## Gallus gallus A0A1D5P033 (BTB domain-containing protein)

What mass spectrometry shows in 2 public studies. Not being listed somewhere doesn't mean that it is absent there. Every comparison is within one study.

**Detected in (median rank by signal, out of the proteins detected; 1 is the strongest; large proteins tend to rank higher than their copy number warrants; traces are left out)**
midbrain  rank 1800 of 5800 (1 study)
chondrogenic micromass culture  rank 2900 of 5900 (1 study)

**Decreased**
day 15 vs day 1 of chondrogenic culture — chondrogenic micromass cultures from chicken embryonic limb bud chondroprogenitor cells — 2.1× (n=3)
day 6 vs day 1 of chondrogenic culture — chondrogenic micromass cultures from chicken embryonic limb bud chondroprogenitor cells — 1.6× (n=3)